== Tetraspanin-6 (TSPAN6), Homo sapiens (entries 1 to 214 of 429) ==

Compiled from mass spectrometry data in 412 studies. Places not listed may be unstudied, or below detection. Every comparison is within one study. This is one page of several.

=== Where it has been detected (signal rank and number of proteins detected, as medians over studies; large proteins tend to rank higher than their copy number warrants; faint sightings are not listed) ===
- PEO1 cells  rank 310 of 6300 (1 study)
- OVCAR-3 cells  rank 390 of 7300 (1 study)
- prostate cancer organoids  rank 770 of 7100 (1 study)
- OV231 cells  rank 780 of 7200 (1 study)
- retinal pigment epithelium  rank 1200 of 7100 (1 study)
- sweat  rank 470 of 920 (2 studies, 460 to 480)
- Huh7 cells (Homo sapiens with Severe acute respiratory syndrome coronavirus 2)  rank 1400 of 7600 (1 study)
- neural stem cells  rank 1500 of 8400 (2 studies, 980 to 1900)
- 3D bone model  rank 1000 of 3300 (1 study)
- 293T cells (Homo sapiens with Severe acute respiratory syndrome coronavirus 2)  rank 1600 of 7600 (1 study)
- NT2-D1 cells  rank 1300 of 4800 (1 study)
- semen  rank 690 of 1300 (2 studies, 270 to 1100)
- neural stem cell spheroids  rank 1000 of 2600 (1 study)
- bronchoalveolar lavage fluid  rank 880 of 2000 (1 study)
- sperm  rank 1400 of 5000 (3 studies, 840 to 4400)
- 293T cells  rank 1500 of 5400 (2 studies)
- amniotic fluid cells  rank 1100 of 2700 (1 study)
- HEK293T cells (Homo sapiens with Severe acute respiratory syndrome coronavirus 2)  rank 1500 of 5200 (1 study)
- BT40 cells  rank 1500 of 4600 (1 study)
- iPSC-derived astrocytes  rank 1800 of 6800 (3 studies, 1700 to 4200)
- lung microvascular endothelial cells  rank 1500 of 4600 (1 study)
- kidney organoids  rank 1400 of 4200 (1 study)
- neural progenitor cells  rank 1900 of 7300 (3 studies, 1500 to 3400)
- A549-ACE2 cells (Homo sapiens with Severe acute respiratory syndrome-related coronavirus)  rank 1800 of 5700 (1 study)
- Hs 766T cells  rank 1300 of 2700 (1 study)
- iPSC-derived cardiomyocytes  rank 2200 of 8600 (2 studies, 1900 to 2600)
- pancreatic duct-like organoids  rank 1800 of 5200 (2 studies, 630 to 2900)
- prostate  rank 1200 of 2500 (1 study)
- parietal cortex  rank 1500 of 3700 (1 study)
- lentoid bodies  rank 2300 of 8700 (1 study)
- KM12C cells  rank 2100 of 6800 (1 study)
- choroid plexus organoids  rank 2100 of 6300 (1 study)
- iPSC-derived cardiomyocyte differentiation culture  rank 1700 of 4400 (1 study)
- OV81.2 cells  rank 2300 of 7200 (1 study)
- EBC-1 cells  rank 2300 of 7100 (1 study)
- HSC-6 cells  rank 1500 of 3200 (1 study)
- uterine fluid  rank 1400 of 2400 (1 study)
- differentiated neural progenitor cells  rank 2100 of 5900 (1 study)
- SF188 cells  rank 1500 of 2800 (1 study)
- articular chondrocytes  rank 2400 of 7200 (1 study)
- LS174T cells  rank 2200 of 6000 (1 study)
- colorectal tumor  rank 2900 of 10000 (1 study)
- Huh7 cells  rank 2500 of 7300 (10 studies, middle half 1600 to 4400)
- iris  rank 1600 of 2800 (1 study)
- Caco-2 cells (Homo sapiens with Severe acute respiratory syndrome coronavirus 2)  rank 2300 of 5900 (2 studies, 2100 to 2500)
- temporal lobe  rank 1900 of 3800 (1 study)
- ECRF24 cells  rank 1800 of 3300 (1 study)
- SW620 cells  rank 2500 of 6800 (3 studies, 1800 to 2900)
- proximal tubular epithelial cells  rank 2400 of 6400 (1 study)
- KM12SM cells  rank 2500 of 6700 (1 study)
- Capan-2 cells  rank 1500 of 2400 (1 study)
- Huh7 xenograft tumor (Homo sapiens with Mus musculus)  rank 2100 of 4400 (1 study)
- liver metastasis  rank 2600 of 7000 (1 study)
- Flp-In T-REx 293 cells  rank 2900 of 8300 (1 study)
- NLF cells  rank 1900 of 3600 (1 study)
- DAOY cells  rank 2600 of 7000 (1 study)
- hepatic stellate cells  rank 2500 of 6400 (1 study)
- aortic valve  rank 2000 of 3800 (1 study)
- thoracic aorta  rank 2600 of 6800 (1 study)
- colorectal cancer organoids  rank 2500 of 6200 (3 studies, 1900 to 3700)
- HPAC cells  rank 2500 of 6100 (1 study)
- BE(2)-C cells  rank 2800 of 7400 (1 study)
- H441 cells  rank 2800 of 7600 (3 studies, 1500 to 4300)
- midbrain organoids  rank 2600 of 6300 (1 study)
- PC-3 cells  rank 2900 of 7500 (3 studies, 2400 to 4500)
- SCC-25 cells  rank 1900 of 3300 (1 study)
- A549 cells (Homo sapiens with Influenza A virus)  rank 3100 of 8600 (3 studies, 1600 to 5100)
- induced hepatocytes  rank 2600 of 5900 (1 study)
- MFM223 and MDA-MB-231 cells  rank 2900 of 6900 (1 study)
- LGG275 astrocytoma cells  rank 2500 of 5300 (1 study)
- HEK293T cells  rank 2600 of 5500 (19 studies, middle half 1500 to 4000)
- NCI-H1975 cells  rank 3200 of 7900 (1 study)
- A673 cells  rank 2800 of 6300 (1 study)
- MRC-5 cells  rank 2700 of 5900 (1 study)
- Calu-3 cells  rank 3100 of 7400 (2 studies, 1800 to 4300)
- induced pluripotent stem cells  rank 3100 of 7700 (10 studies, middle half 1800 to 4100)
- double-positive cells  rank 2700 of 5800 (1 study)
- HepG2 cells  rank 3000 of 7200 (13 studies, middle half 1700 to 3900)
- Caco-2 cells  rank 2600 of 5200 (5 studies, 2100 to 4300)
- HEK293 cells  rank 3100 of 7100 (25 studies, middle half 2600 to 3400)
- hepatocyte spheroids  rank 2200 of 3700 (1 study)
- A549-ACE2 cells (Homo sapiens with Severe acute respiratory syndrome coronavirus 2)  rank 2800 of 5700 (3 studies, 1800 to 4000)
- pancreatic stellate cells  rank 2400 of 4200 (1 study)
- Calu-3 cells (Homo sapiens with Severe acute respiratory syndrome coronavirus 2)  rank 3200 of 7500 (2 studies, 2500 to 3800)
- NCI-H292 cells  rank 2800 of 6000 (1 study)
- mesenchymal stem cells  rank 2000 of 3000 (2 studies, 1700 to 2300)
- iPSC-derived retinal pigment epithelium  rank 3200 of 7600 (1 study)
- T-REx-293 cells  rank 3500 of 8900 (1 study)
- HEK293A cells  rank 2500 of 4400 (1 study)
- dermal fibroblasts  rank 2800 of 5800 (4 studies, 1900 to 3600)
- glioblastoma cells  rank 3100 of 6900 (2 studies, 1800 to 4400)
- bronchial epithelial cells (Homo sapiens with Severe acute respiratory syndrome coronavirus 2)  rank 2700 of 5400 (1 study)
- foreskin fibroblasts  rank 2700 of 5100 (2 studies, 1500 to 3900)
- MRC-5 cells (Homo sapiens with Simian adenovirus Y25 with Severe acute respiratory syndrome coronavirus 2)  rank 2900 of 5900 (1 study)
- valve interstitial cells  rank 3300 of 7600 (1 study)
- telencephalic organoids  rank 2900 of 5900 (1 study)
- glioblastoma primary cells  rank 2100 of 3200 (1 study)
- A549-ACE2 cells  rank 2900 of 5700 (3 studies, 1700 to 3500)
- NBL-S cells  rank 2400 of 3900 (1 study)
- LS180 cells  rank 4000 of 11000 (1 study)
- colon mucosa  rank 2700 of 4900 (1 study)
- A549 cells (Homo sapiens with Severe acute respiratory syndrome coronavirus 2)  rank 2300 of 3600 (1 study)
- iPSC-derived neural cells  rank 3500 of 8300 (1 study)
- cartilage chondrocytes  rank 2100 of 3100 (1 study)
- iPSC-derived neuronal cells  rank 3400 of 7600 (1 study)
- U2OS cells  rank 3200 of 6700 (7 studies, 1100 to 5100)
- SW480 cells  rank 3400 of 7400 (6 studies, 2100 to 5600)
- MCF7 and T47D cells  rank 3400 of 7400 (1 study)
- synovial fibroblasts  rank 3000 of 6000 (1 study)
- head and neck squamous cell carcinoma tumor  rank 3800 of 9200 (1 study)
- LPS141 cells  rank 3200 of 6600 (1 study)
- microglia  rank 3300 of 7200 (1 study)
- kidney tubular epithelial cells  rank 3800 of 9200 (1 study)
- stem cell-derived cerebral organoids  rank 3000 of 5600 (1 study)
- bronchial epithelial cells (Homo sapiens with Severe acute respiratory syndrome-related coronavirus)  rank 2900 of 5400 (1 study)
- bronchial epithelial cells  rank 2700 of 4600 (2 studies, 2500 to 2800)
- melanoma cells  rank 3400 of 7400 (1 study)
- SK-MEL-147 cells  rank 3600 of 8000 (1 study)
- A2780 cells  rank 3400 of 7300 (1 study)
- HCCLM3 cells  rank 3100 of 5800 (1 study)
- pancreatic islets  rank 2700 of 4700 (1 study)
- PSN1 cells  rank 3800 of 8900 (1 study)
- cancer cell lines  rank 3400 of 7300 (1 study)
- N/TERT-1 keratinocytes  rank 3300 of 6900 (1 study)
- HT-1080 cells  rank 3800 of 8900 (1 study)
- GSC456 glioblastoma stem cells  rank 3400 of 7000 (1 study)
- iPSC-derived cardioids  rank 2800 of 4600 (1 study)
- endothelial colony forming cells  rank 3700 of 8300 (1 study)
- liver  rank 2800 of 4900 (10 studies, middle half 2400 to 3500)
- iPSC-derived midbrain dopaminergic neurons  rank 3400 of 6800 (2 studies, 2900 to 3900)
- SH-SY5Y cells  rank 3700 of 8000 (4 studies, 3300 to 4900)
- ovarian clear cell carcinoma cells  rank 3200 of 6100 (1 study)
- myotubes  rank 2900 of 4800 (1 study)
- iPSC-derived endothelial cells  rank 3400 of 6700 (1 study)
- skin fibroblasts  rank 3000 of 5100 (2 studies, 2700 to 3300)
- LS1034 cells  rank 3700 of 7900 (1 study)
- hESC-derived organoids  rank 3600 of 7200 (1 study)
- neurons  rank 3200 of 5800 (1 study)
- Huh7 cells (Homo sapiens with SARS coronavirus)  rank 3400 of 6500 (1 study)
- patient-derived tumoroids  rank 3500 of 6600 (1 study)
- iPSC-derived midbrain progenitor cells  rank 3500 of 6700 (1 study)
- bone marrow mesenchymal stromal cells  rank 3300 of 5800 (1 study)
- AsPC-1 cells  rank 2900 of 4600 (2 studies, 1300 to 4500)
- iPSC-derived neurons  rank 3500 of 6600 (1 study)
- MDA-MB-468 cells  rank 4000 of 8800 (2 studies, 4000 to 4100)
- Ishikawa cells  rank 3200 of 5400 (2 studies, 2600 to 3700)
- embryonic stem cells  rank 3900 of 8100 (4 studies, 2600 to 5200)
- embryoid bodies  rank 3700 of 7200 (1 study)
- MDA-MB-231 cells  rank 3900 of 7700 (7 studies, 1500 to 5300)
- astrocytes (Homo sapiens with Human immunodeficiency virus 1 with Severe acute respiratory syndrome coronavirus 2)  rank 3300 of 5600 (1 study)
- jejunal enteroids  rank 3600 of 6700 (1 study)
- cerebral organoids  rank 3300 of 5400 (5 studies, 1900 to 5000)
- iPSC-derived astrocytes (Homo sapiens with JC polyomavirus)  rank 3900 of 7600 (1 study)
- cortical organoids  rank 3100 of 4700 (2 studies, 2200 to 4000)
- GP2d cells  rank 3500 of 6200 (1 study)
- A549 cells (Homo sapiens with Simian adenovirus Y25 with Severe acute respiratory syndrome coronavirus 2)  rank 3600 of 6400 (1 study)
- induced neurons  rank 3600 of 6500 (2 studies, 1900 to 5300)
- A549 cells  rank 3600 of 6500 (14 studies, middle half 2500 to 3900)
- SK-MEL-28 cells  rank 4700 of 11000 (1 study)
- BLM cells  rank 3900 of 7700 (1 study)
- Ewing sarcoma cells  rank 3800 of 7300 (1 study)
- intestinal organoid monolayers (Homo sapiens with microbial community)  rank 3600 of 6300 (1 study)
- A431 cells  rank 4100 of 8000 (2 studies, 3100 to 5000)
- nasal epithelium ALI culture  rank 3000 of 4300 (1 study)
- SK-MEL-2 cells  rank 3700 of 6600 (1 study)
- SW1463 cells  rank 4300 of 8600 (1 study)
- HCT116 cells  rank 4000 of 7600 (10 studies, middle half 3400 to 4900)
- cultured adipocytes  rank 3600 of 6000 (1 study)
- Huh7 cells (Homo sapiens with MERS coronavirus)  rank 3800 of 6900 (1 study)
- KM12L4a cells  rank 3500 of 5600 (1 study)
- ARPE-19 cells  rank 4200 of 8300 (1 study)
- A375R cells  rank 3500 of 5600 (1 study)
- Ewing sarcoma xenograft tumors (Homo sapiens with Mus musculus)  rank 3500 of 5600 (1 study)
- HPAF-II cells  rank 3300 of 4900 (1 study)
- MEL202 R625G-DEG cells  rank 4100 of 7900 (1 study)
- astrocytes (Homo sapiens with Severe acute respiratory syndrome coronavirus 2)  rank 3500 of 5600 (1 study)
- cardiac endothelial cells  rank 4300 of 8400 (1 study)
- liver endothelial cells  rank 4300 of 8400 (1 study)
- EA.hy926 cells  rank 4200 of 7900 (2 studies, 3800 to 4600)
- BT-549 cells  rank 4000 of 7000 (1 study)
- renal proximal tubular epithelial cells (Homo sapiens with BK polyomavirus)  rank 3800 of 6400 (1 study)
- ovarian tumor  rank 4200 of 7700 (2 studies, 3700 to 4800)
- HPNE cells  rank 3400 of 4900 (1 study)
- renal proximal tubular epithelial cells  rank 3900 of 6400 (1 study)
- iPSC-derived myoblasts  rank 3700 of 5700 (1 study)
- brain microvascular endothelial cells  rank 3900 of 6500 (2 studies, 3600 to 4300)
- MCF-7 cells  rank 4400 of 8000 (7 studies, 3100 to 5200)
- A375 cells  rank 4300 of 7400 (4 studies, 3300 to 5800)
- LM3 cells  rank 3600 of 5300 (1 study)
- brain endothelial cells  rank 4600 of 8500 (1 study)
- SaOS-2 cells  rank 4200 of 7000 (1 study)
- blood outgrowth endothelial cells  rank 4600 of 8300 (1 study)
- astrocytes  rank 3800 of 5600 (1 study)
- HUVEC  rank 4100 of 6500 (5 studies, 2200 to 6200)
- osteoblasts  rank 4300 of 7100 (1 study)
- SNU-C5 cells (Homo sapiens with Escherichia coli)  rank 4900 of 9100 (1 study)
- MCF10A cells  rank 4100 of 6300 (1 study)
- Hep3B2.1-7 cells  rank 4200 of 6600 (1 study)
- kidney endothelial cells  rank 4800 of 8500 (1 study)
- SNU-C5 cells  rank 4700 of 8000 (1 study)
- lung endothelial cells  rank 4800 of 8500 (1 study)
- MelJuSo cells  rank 4300 of 6700 (1 study)
- OECM-1 cells  rank 4300 of 6700 (1 study)
- kidney tubulointerstitium  rank 4400 of 6800 (1 study)
- trophectoderm-like cells  rank 4900 of 8600 (1 study)
- SW1990 cells  rank 4500 of 7000 (1 study)
- KYSE-270 cells  rank 4900 of 8300 (1 study)
- SU.86.86 cells  rank 4800 of 7900 (1 study)
- COR-L24 cells  rank 5000 of 8500 (1 study)
- aortic endothelial cells  rank 5000 of 8600 (1 study)
- placenta barrier model  rank 4500 of 7000 (1 study)
- gastric cancer cell lines  rank 4700 of 7500 (1 study)
- pancreatic tumor  rank 4800 of 7600 (1 study)
- 1BR3-hTERT cells  rank 4800 of 7400 (1 study)